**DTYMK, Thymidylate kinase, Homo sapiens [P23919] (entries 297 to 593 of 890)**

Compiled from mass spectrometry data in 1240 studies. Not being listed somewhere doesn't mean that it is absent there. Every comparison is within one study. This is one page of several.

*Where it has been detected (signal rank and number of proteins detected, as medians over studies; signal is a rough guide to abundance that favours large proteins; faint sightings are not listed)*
* QBI-293 cells | #1300 of 7000 (1 study)
* ERα-CALUX cells | #1000 of 4700 (1 study)
* endothelial cells | #780 of 2700 (2 studies, 600 to 960)
* liver endothelial cells | #1400 of 8400 (1 study)
* mesangial cells | #1300 of 6800 (1 study)
* valve interstitial cells | #1300 of 7600 (1 study)
* SK-N-SH cells (Homo sapiens with West Nile virus) | #860 of 3200 (1 study)
* fibroblasts | #1300 of 6800 (5 studies, 830 to 1800)
* osteosarcoma cells | #1300 of 7100 (1 study)
* A431 cells | #1200 of 6200 (4 studies, 920 to 1300)
* temporal artery | #990 of 4200 (1 study)
* U2OS cells | #1100 of 5200 (18 studies, middle half 810 to 1300)
* iPSC-derived microglia | #1200 of 6500 (3 studies, 1000 to 1500)
* exocrine pancreas parenchyma | #1200 of 5900 (1 study)
* colon cancer cells | #1200 of 6100 (1 study)
* gastric cancer cell lines | #1300 of 7500 (1 study)
* HCT-15 cells | #1200 of 5900 (2 studies, 720 to 1700)
* H460 cells | #1100 of 4800 (2 studies, 840 to 1300)
* myotubes | #910 of 3500 (2 studies, 830 to 1000)
* DAOY cells | #1200 of 5900 (2 studies, 580 to 1800)
* peripheral blood leukocytes | #990 of 4100 (1 study)
* SK-N-SH cells | #900 of 3300 (1 study)
* VL-17A cells | #1200 of 6100 (1 study)
* liver metastasis | #1300 of 7000 (1 study)
* RT-112 cells | #790 of 2600 (2 studies, 460 to 1100)
* iPSC-derived cardiac cells | #1300 of 6800 (1 study)
* A375 cells | #1200 of 6000 (13 studies, middle half 920 to 1400)
* ovarian clear cell carcinoma cells | #1200 of 6100 (1 study)
* THP-1 macrophages | #1100 of 4800 (9 studies, middle half 950 to 1400)
* aortic endothelial cells | #1200 of 6100 (2 studies)
* GAMG cells | #1300 of 7000 (2 studies, 490 to 2100)
* AML blasts | #1200 of 5800 (2 studies, 1000 to 1400)
* HaCaT cells | #1100 of 4900 (6 studies, 930 to 2600)
* fibroblasts (Homo sapiens with Human betaherpesvirus 5) | #1300 of 6900 (1 study)
* MOLM-13 cells | #1100 of 4800 (4 studies, 760 to 1400)
* OVCAR-3 cells | #1500 of 8700 (2 studies, 720 to 2200)
* podocytes | #820 of 2700 (2 studies, 700 to 940)
* RKO cells | #1100 of 5200 (9 studies, middle half 1000 to 1800)
* DLD-1 cells | #1000 of 4200 (8 studies, middle half 780 to 1100)
* OCI-AML3 cells | #1000 of 4300 (3 studies, 710 to 2900)
* iPSC-derived neuronal cells | #1400 of 7600 (1 study)
* T47D cells | #1000 of 4300 (8 studies, middle half 950 to 1400)
* renal proximal tubular epithelial cells (Homo sapiens with BK polyomavirus) | #1400 of 7500 (1 study)
* BT-474 cells | #1200 of 5800 (4 studies, 1000 to 1500)
* hepatocyte-like cells | #920 of 3300 (1 study)
* colorectal cancer organoids | #1100 of 4600 (4 studies, 400 to 2000)
* HFFF2 cells (Homo sapiens with Human betaherpesvirus 5) | #1300 of 6800 (1 study)
* endothelial colony forming cells | #1500 of 8300 (1 study)
* TT cells | #1500 of 8100 (1 study)
* blood outgrowth endothelial cells | #1500 of 8300 (1 study)
* bone marrow plasma cells | #1100 of 4900 (2 studies, 1100 to 1200)
* 786-O cells | #660 of 1600 (3 studies, 49 to 900)
* CFPAC-1 cells | #760 of 2200 (2 studies, 630 to 890)
* HFFF2 cells | #1300 of 6700 (1 study)
* Caki-1 cells | #860 of 2800 (2 studies, 840 to 880)
* pluripotent stem cell-derived neurons | #1000 of 4100 (1 study)
* 451Lu cells | #1000 of 4000 (1 study)
* NB4 cells | #1100 of 4900 (2 studies, 1100 to 1200)
* iPSC-derived astrocytes | #1400 of 6800 (4 studies, 1100 to 2100)
* Caco-2 cells (Homo sapiens with Severe acute respiratory syndrome coronavirus 2) | #1200 of 5100 (4 studies, 760 to 1200)
* LNCaP cells | #1200 of 5000 (8 studies, middle half 1100 to 1400)
* RPMI-8226 cells | #1300 of 6200 (2 studies, 1200 to 1400)
* AMO-1 cells | #1000 of 3900 (2 studies, 480 to 1600)
* SW1990 cells | #1400 of 7000 (1 study)
* giant cell tumor of bone cells | #1400 of 7000 (1 study)
* NCI-H292 cells | #1300 of 6000 (1 study)
* Hs 578T cells | #1300 of 5600 (2 studies, 1000 to 1500)
* cardiac endothelial cells | #1500 of 8400 (1 study)
* HAP1 cells | #1400 of 7000 (12 studies, middle half 1100 to 1700)
* renal proximal tubular epithelial cells | #1500 of 7500 (1 study)
* ECRF24 cells | #970 of 3300 (1 study)
* iPSC-derived neurons | #1400 of 6800 (6 studies, 870 to 3200)
* ABC-1 cells | #980 of 3300 (1 study)
* astrocytes (Homo sapiens with Severe acute respiratory syndrome coronavirus 2) | #1300 of 5600 (1 study)
* LN-229 cells | #750 of 2000 (2 studies, 640 to 860)
* 1BR3-hTERT cells | #1500 of 7400 (1 study)
* HEK293 Flp-In cells | #1600 of 8400 (1 study)
* MCF7 cells | #1200 of 4600 (32 studies, middle half 810 to 1400)
* C-28/I2 cells | #1100 of 3800 (1 study)
* Panc 10.05 cells | #1300 of 5500 (1 study)
* glioblastoma primary cells | #960 of 3200 (1 study)
* mammary epithelial and breast cancer cell lines | #1100 of 4300 (1 study)
* liver sinusoidal endothelial cells | #1400 of 6800 (1 study)
* THP-1 cells (Homo sapiens with Mycobacterium marinum) | #950 of 3100 (1 study)
* skin fibroblasts | #1100 of 4400 (7 studies, 590 to 2100)
* limbal epithelial stem cells | #1100 of 4100 (1 study)
* LP-1 cells | #1600 of 8100 (1 study)
* proximal tubular epithelial cells | #1400 of 6400 (1 study)
* TEX cells | #1400 of 6800 (1 study)
* HCT116 cells | #1300 of 5400 (32 studies, middle half 1000 to 1600)
* H1944 cells | #900 of 2700 (1 study)
* induced pluripotent stem cells | #1500 of 7300 (18 studies, middle half 1300 to 1800)
* Kasumi-1 cells | #1200 of 5000 (2 studies, 1100 to 1400)
* CD34+ hematopoietic stem/progenitor cells | #1500 of 7000 (1 study)
* differentiated neurons | #990 of 3200 (1 study)
* colorectal adenoma | #1300 of 5200 (2 studies, 770 to 1800)
* A673 cells | #1400 of 5900 (2 studies, 1100 to 1700)
* skull | #1100 of 4200 (2 studies, 1000 to 1300)
* embryoid bodies | #1500 of 7200 (1 study)
* bronchoalveolar lavage fluid | #1200 of 4600 (1 study)
* HD-MB03 cells | #1200 of 4300 (2 studies, 690 to 1600)
* coronary artery endothelial cells | #1100 of 3900 (4 studies, 1000 to 1400)
* PSN1 cells | #1700 of 8900 (1 study)
* enteroids | #1400 of 6300 (1 study)
* ovarian tumor | #1500 of 7300 (3 studies, 1200 to 1900)
* RPTEC/TERT1 cells | #1000 of 3300 (2 studies, 970 to 1100)
* K562 cells | #1400 of 6000 (22 studies, middle half 1100 to 2100)
* astrocytes | #1100 of 4000 (3 studies, 450 to 1400)
* RERF-LC-KJ cells | #1000 of 3300 (1 study)
* JSQ-3 cells | #1000 of 3300 (1 study)
* SUIT-2 cells | #860 of 2300 (2 studies, 740 to 970)
* melanoma tumor | #930 of 2700 (1 study)
* cholangiocytes | #1600 of 7500 (1 study)
* HepAD38 cells | #1200 of 4400 (1 study)
* MDA-MB-436 cells | #740 of 1600 (1 study)
* peripheral blood mononuclear cells | #1400 of 5900 (5 studies, 1300 to 1700)
* bone marrow stromal stem cells | #1100 of 3700 (1 study)
* UPMM2 cells | #1000 of 3000 (1 study)
* hepatic progenitor cells | #1100 of 3400 (1 study)
* CHLA-266 cells | #960 of 2700 (1 study)
* UM-UC-3 cells | #1200 of 4100 (2 studies, 1100 to 1300)
* HFF-1 cells | #1300 of 4700 (4 studies, 690 to 1500)
* HPB-ALL cells | #1000 of 3200 (1 study)
* HPDE cells | #930 of 2500 (1 study)
* LS174T cells | #1300 of 4700 (2 studies, 1000 to 1500)
* NCI-H660 cells | #1800 of 9500 (1 study)
* internal thoracic artery endothelial cells | #1000 of 3000 (1 study)
* ChiPS4 cells | #1200 of 3900 (1 study)
* HSB-2 cells | #1100 of 3300 (1 study)
* H1975 cells | #1000 of 3000 (1 study)
* stem cell-derived cerebral organoids | #1400 of 5600 (1 study)
* Flp-In 293 cells | #1600 of 7700 (1 study)
* cervical squamous cell carcinoma cells | #1500 of 6300 (1 study)
* SiHa cells (Homo sapiens with Human papillomavirus type 16) | #1200 of 3900 (1 study)
* EGI-1 cells | #1400 of 5800 (1 study)
* iPSC-derived retinal pigment epithelium | #1600 of 7600 (1 study)
* cerebral organoids | #1500 of 6100 (7 studies, 720 to 3500)
* iPSC-derived cardiomyocytes | #1500 of 6200 (5 studies, 1100 to 2100)
* iPSC-derived neural cells | #1700 of 8300 (1 study)
* platelets | #1100 of 3500 (5 studies, 780 to 1600)
* T cells | #1200 of 3700 (7 studies, 720 to 1600)
* transplanted colon organoids | #1300 of 4700 (1 study)
* ARPE-19 cells | #1500 of 6600 (2 studies, 810 to 2300)
* LM2 cells | #1600 of 7400 (1 study)
* KARPAS-45 cells | #1100 of 3400 (1 study)
* HSC-6 cells | #1100 of 3200 (1 study)
* NALM-6 cells | #1700 of 8100 (1 study)
* OKF6/TERT1 cells | #1200 of 4100 (1 study)
* pancreatic cancer cell lines | #1100 of 3500 (1 study)
* SUP-T1 cells | #1000 of 2700 (2 studies, 820 to 1200)
* CCRF-CEM cells | #1200 of 3600 (1 study)
* mesenchymal stem cells | #1500 of 6300 (3 studies, 1300 to 2100)
* osteoblasts | #1600 of 7100 (1 study)
* UPMD2 cells | #1100 of 3200 (1 study)
* lymphoblastoid cells | #1200 of 3600 (2 studies, 730 to 1600)
* OMM2.3 cells | #1100 of 3300 (1 study)
* germinal vesicle oocytes | #1500 of 6000 (1 study)
* WaGa cells (Homo sapiens with Merkel cell polyomavirus) | #1300 of 4200 (1 study)
* iPSC-derived macrophages | #1300 of 4500 (4 studies, 680 to 1800)
* HMy2.C1R cells | #1700 of 7700 (1 study)
* trophoblast stem cells | #1400 of 5200 (2 studies, 1200 to 1700)
* NCI-H2030 cells | #1500 of 5600 (2 studies, 1100 to 1900)
* brain organoids (Homo sapiens with Oropouche virus) | #1400 of 5200 (1 study)
* 2-cell embryo | #1600 of 6100 (1 study)
* fibroblasts (Homo sapiens with human cytomegalovirus) | #1600 of 6600 (1 study)
* blood platelets | #1000 of 2600 (4 studies, 900 to 1200)
* UPMM3 cells | #1100 of 3200 (1 study)
* D283 Med cells | #2000 of 9600 (1 study)
* ALL-SIL cells | #1200 of 3300 (1 study)
* OVCAR-8 cells | #1600 of 6300 (2 studies, 1400 to 1800)
* P12-ICHIKAWA cells | #1200 of 3300 (1 study)
* breast tumor | #1400 of 4600 (5 studies, 920 to 1900)
* T-REx-293 cells | #1700 of 7100 (2 studies, 1600 to 1800)
* neural stem cell spheroids | #1000 of 2600 (1 study)
* adipocytes | #1200 of 3700 (2 studies, 1100 to 1400)
* skin-derived mast cells | #1300 of 4100 (1 study)
* MDA-MB-468 cells | #1500 of 5600 (5 studies, 980 to 1800)
* RH36 cells | #1300 of 4300 (1 study)
* lung tumor | #1700 of 6600 (3 studies, 1600 to 2500)
* lung microvascular endothelial cells | #1400 of 4600 (1 study)
* induced neurons | #1700 of 6700 (4 studies, 1100 to 3800)
* ReN-derived astrocytes | #990 of 2300 (1 study)
* head and neck squamous cell carcinoma tumor | #2000 of 9200 (1 study)
* T2 cells | #1400 of 4700 (1 study)
* PeTa cells | #1300 of 3700 (1 study)
* SU.86.86 cells | #1800 of 7900 (1 study)
* WM-266-4 cells | #1000 of 2500 (1 study)
* HFFF-TERT fibroblasts (Homo sapiens with Human betaherpesvirus 5) | #1700 of 7000 (2 studies, 1500 to 2000)
* sperm | #1100 of 2600 (9 studies, middle half 1100 to 1200)
* cortical plate | #1100 of 2600 (1 study)
* HFF-1 cells (Homo sapiens with Human betaherpesvirus 5) | #1500 of 5100 (1 study)
* A1847 cells | #1400 of 4400 (1 study)
* prostate cancer organoids | #1800 of 7100 (1 study)
* MO3.13 cells | #1000 of 2400 (2 studies, 990 to 1100)
* A431/CCKBR cells | #1200 of 3500 (1 study)
* HCCLM3 cells | #1600 of 5800 (1 study)
* ME-1 cells | #1600 of 5800 (1 study)
* HCA2 fibroblasts | #940 of 2000 (1 study)
* MCF7-TR cells | #1200 of 3100 (1 study)
* PEER cells | #1200 of 3400 (1 study)
* colon | #1400 of 4400 (6 studies, 1100 to 2000)
* fibroblasts (Homo sapiens with Murine respirovirus) | #1800 of 7300 (1 study)
* MOLT-16 cells | #1200 of 3400 (1 study)
* OE33 cells | #1400 of 4600 (2 studies)
* MEL202 R625G-DEG cells | #1900 of 7900 (1 study)
* KM12 cells | #1600 of 5500 (2 studies, 790 to 2400)
* U937 cells | #1700 of 6100 (4 studies, 1200 to 2100)
* peripheral blood leukemia cells | #1600 of 5600 (3 studies, 1400 to 1700)
* OV231 cells | #1800 of 7200 (1 study)
* prostate cancer cells | #2000 of 8400 (2 studies, 1200 to 2800)
* SK-BR-3 cells | #1600 of 5600 (3 studies, 1600 to 1700)
* sputum | #1100 of 2600 (1 study)
* naive T cells | #1600 of 5400 (1 study)
* dermal fibroblasts | #1600 of 5300 (10 studies, middle half 980 to 1800)
* NT2-D1 cells | #1500 of 4800 (1 study)
* BT40 cells | #1500 of 4600 (1 study)
* HCC1937 cells | #1400 of 4100 (1 study)
* CD8+ T cells | #1100 of 2500 (2 studies, 1000 to 1200)
* synovial fibroblasts | #1400 of 4100 (2 studies, 1200 to 1600)
* embryonic stem cells | #1900 of 7200 (5 studies, 1100 to 2700)
* H1688 cells | #1000 of 2200 (1 study)
* NCI-H1568 cells | #1900 of 7200 (1 study)
* MRC-5 cells | #1600 of 4700 (2 studies, 1000 to 2100)
* bone marrow mesenchymal stem cells | #1700 of 5500 (2 studies, 1500 to 1900)
* chronic lymphocytic leukemia cells | #1400 of 3800 (3 studies, 1300 to 2000)
* oocytes | #990 of 1900 (1 study)
* SW1710 cells | #1100 of 2500 (1 study)
* retinal pigment epithelium | #1900 of 7100 (1 study)
* myoblasts | #1200 of 2700 (2 studies, 940 to 1400)
* meibomian gland carcinoma cells | #1400 of 3800 (1 study)
* H4 cells | #1600 of 5100 (1 study)
* PC-3 and PC-3M cells | #1200 of 2600 (1 study)
* MUTZ-3 cells | #1500 of 4200 (1 study)
* SU-DIPGXIII cells | #1200 of 2600 (1 study)
* blood neutrophils | #1400 of 3800 (9 studies, middle half 1300 to 1600)
* iPSC-derived cardiomyocyte differentiation culture | #1500 of 4400 (1 study)
* cytotrophoblast progenitor cells | #1300 of 2900 (1 study)
* Expi293F cells | #1400 of 3400 (1 study)
* OMM2.5 cells | #1400 of 3400 (1 study)
* MNT-1 cells | #1800 of 5800 (2 studies, 1300 to 2200)
* MelJuSo cells | #1700 of 5000 (2 studies, 1200 to 2100)
* LOUCY cells | #1400 of 3600 (1 study)
* urothelial cells | #2000 of 7500 (1 study)
* jejunal enteroids | #1900 of 6700 (1 study)
* skin mast cells | #1300 of 2900 (1 study)
* hepatic stellate cells | #1900 of 6400 (1 study)
* low-density neutrophils | #1400 of 3200 (1 study)
* Huh7 xenograft tumor (Homo sapiens with Mus musculus) | #1600 of 4400 (1 study)
* kidney tubulointerstitium | #2000 of 6800 (1 study)
* embryo | #820 of 1200 (1 study)
* RMG-1 cells | #1200 of 2500 (1 study)
* memory T cells | #1800 of 5500 (1 study)
* subcutaneous adipose tissue | #1700 of 4800 (2 studies, 1500 to 1900)
* monocyte-derived macrophages | #1800 of 5700 (6 studies, 1100 to 2800)
* skin organoid epidermis | #2000 of 7100 (1 study)
* pancreas | #1900 of 6300 (2 studies, 1500 to 2300)
* urothelial cells (Homo sapiens with BK polyomavirus) | #2100 of 7500 (1 study)
* Caco-2 cells | #1600 of 4500 (5 studies, 800 to 1900)
* WI-38 cells | #1200 of 2500 (1 study)
* esophagus | #1900 of 5800 (3 studies, 1700 to 1900)
* H9 embryonic stem cells | #1700 of 4600 (1 study)
* pluripotent stem cells | #1800 of 5600 (1 study)
* LNCaP-abl cells | #1100 of 1900 (1 study)
* breast cell lines | #1200 of 2300 (1 study)
* bone marrow mesenchymal stromal cells | #1700 of 4800 (2 studies, 1600 to 1800)
* lung | #1800 of 5300 (6 studies, 1200 to 2300)
* SW48 cells | #1400 of 3400 (1 study)
* peripheral blood AML blasts | #1800 of 5500 (1 study)
* intestinal epithelial cell monolayers | #1800 of 5500 (1 study)
* NLF cells | #1500 of 3600 (1 study)
* myoblasts (Homo sapiens with Zika virus) | #1400 of 3300 (1 study)
* HBEC3-KT cells | #1700 of 4600 (1 study)
* SW480 and SW620 cells | #1500 of 3700 (1 study)
* HBLAK cells | #1200 of 2400 (1 study)
* Tig120 fibroblasts | #1500 of 3500 (1 study)
* epidermis | #1300 of 2400 (2 studies, 1100 to 1400)
* MRC-5 cells (Homo sapiens with Simian adenovirus Y25 with Severe acute respiratory syndrome coronavirus 2) | #2000 of 5900 (1 study)
* glioblastoma tumor | #1400 of 3100 (1 study)
* iPSC-derived midbrain progenitor cells | #2100 of 6700 (1 study)
* epithelial cells | #1400 of 2900 (1 study)
* left atrial appendage | #1200 of 2200 (1 study)
* naive pluripotent stem cells | #1700 of 4300 (1 study)
* lentoid bodies | #2400 of 8700 (1 study)
* bronchial epithelial cells (Homo sapiens with Severe acute respiratory syndrome coronavirus 2) | #1900 of 5400 (1 study)
* placental villi (Homo sapiens with Zika virus) | #1500 of 3200 (1 study)
* SeAx cells | #1500 of 3500 (1 study)
* jejunal enterocytes | #2000 of 6200 (1 study)
* HFF-1 cells (Homo sapiens with Monkeypox virus) | #1400 of 3000 (1 study)
* NCI-H838 cells | #1500 of 3100 (1 study)
* alveolar type 2 epithelial cells | #1300 of 2600 (1 study)
* ovarian carcinoma | #1700 of 4400 (1 study)
* iPSC-derived midbrain dopaminergic neurons | #2200 of 6800 (2 studies, 1200 to 3100)
* WPMY-1 cells | #1500 of 3100 (1 study)
* CHP-212 cells | #1200 of 1900 (1 study)
* KBM-7 cells | #2300 of 7500 (1 study)
* epidermal keratinocytes | #1600 of 3400 (2 studies, 1100 to 2000)
* H226 cells | #1500 of 3100 (1 study)